Rattus norvegicus Shcbp1l – Testicular spindle-associated protein SHCBP1L

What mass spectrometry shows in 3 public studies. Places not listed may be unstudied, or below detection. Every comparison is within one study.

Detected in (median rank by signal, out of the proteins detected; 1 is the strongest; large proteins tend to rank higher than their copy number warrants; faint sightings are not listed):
  spermatids; rank 100 of 4200 (1 study)
  spermatocytes; rank 110 of 4300 (1 study)
  testis; rank 400 of 4400 (2 studies, 310 to 480)
  Sertoli cells; rank 1200 of 4400 (1 study)

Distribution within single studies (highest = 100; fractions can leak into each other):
  testis 100

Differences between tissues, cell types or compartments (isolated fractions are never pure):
  testis vs kidney, in Rattus norvegicus: quantified only in testis (n=4)